# Candida albicans HHF1 (Histone H4)

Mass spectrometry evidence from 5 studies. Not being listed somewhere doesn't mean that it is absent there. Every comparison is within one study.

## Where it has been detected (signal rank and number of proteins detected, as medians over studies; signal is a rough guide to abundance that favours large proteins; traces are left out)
bone marrow-derived macrophages (Mus musculus with Candida albicans) — #28 of 9300 (1 study)
cultured cells — #190 of 3300 (3 studies, 35 to 310)

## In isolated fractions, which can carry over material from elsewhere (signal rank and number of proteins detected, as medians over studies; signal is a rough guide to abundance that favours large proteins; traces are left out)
cultured cells, mitochondria — #190 of 2000 (1 study)

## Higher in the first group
60 min copper stress vs before copper, wild type — Candida albicans cells — 2.1× (n=2)

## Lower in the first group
YNB-NAG vs YNB minimal medium — Candida albicans SC5314 cells — 2.5× (n=4)